# Macaca mulatta PFDN1 (Prefoldin subunit 1)

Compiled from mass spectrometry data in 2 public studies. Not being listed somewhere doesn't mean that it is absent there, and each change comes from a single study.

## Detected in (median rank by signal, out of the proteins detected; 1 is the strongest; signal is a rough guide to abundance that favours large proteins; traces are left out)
thyroid gland — rank 590 of 5000 (1 study)
skin of back — rank 930 of 5300 (1 study)
lung — rank 1100 of 6200 (1 study)
hypothalamus — rank 1200 of 6100 (1 study)
supramarginal gyrus — rank 1300 of 6200 (1 study)
superior temporal gyrus — rank 1300 of 6000 (1 study)
ovary — rank 1100 of 4400 (1 study)
thymus — rank 1400 of 6800 (1 study)
hippocampus — rank 1300 of 5800 (1 study)
frontal pole — rank 1400 of 6000 (1 study)
pituitary gland — rank 1700 of 7200 (1 study)
ileocecum — rank 1500 of 5300 (1 study)
adrenal gland — rank 1700 of 7100 (1 study)
facial skin — rank 1200 of 3400 (1 study)
spleen — rank 2000 of 6400 (1 study)
pancreas — rank 2200 of 5300 (1 study)
heart — rank 1900 of 3300 (1 study)
fallopian tube — rank 2800 of 6400 (1 study)
liver — rank 2400 of 4900 (1 study)
stomach — rank 2900 of 6600 (1 study)
femoral artery — rank 2200 of 3500 (1 study)
aortic arch — rank 2600 of 4800 (1 study)
duodenum — rank 2900 of 5900 (1 study)
kidney — rank 3200 of 5900 (1 study)
uterus — rank 2900 of 4800 (1 study)
cecum — rank 4100 of 6500 (1 study)

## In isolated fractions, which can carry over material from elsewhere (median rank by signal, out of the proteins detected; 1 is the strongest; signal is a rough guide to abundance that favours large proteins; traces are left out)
prefrontal cortex, heat-stable fraction — rank 330 of 1200 (1 study)